Title: non-specific serine/threonine protein kinase (DCLK1), Equus caballus [A0A3Q2IDI2]

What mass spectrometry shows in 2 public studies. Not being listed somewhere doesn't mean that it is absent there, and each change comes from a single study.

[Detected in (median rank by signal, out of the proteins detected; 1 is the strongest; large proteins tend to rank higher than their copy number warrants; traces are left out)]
• common digital extensor tendon	no. 1300 of 3800 (1 study)
• endometrium	no. 1300 of 2000 (1 study)
• superficial digital flexor tendon	no. 2200 of 4600 (1 study)
• deep digital flexor tendon	no. 2200 of 3900 (1 study)

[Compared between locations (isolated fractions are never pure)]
• deep digital flexor tendon vs common digital extensor tendon — Equus caballus — 2.1× lower (n=19)
• superficial digital flexor tendon vs common digital extensor tendon — Equus caballus — 2× lower (n=19)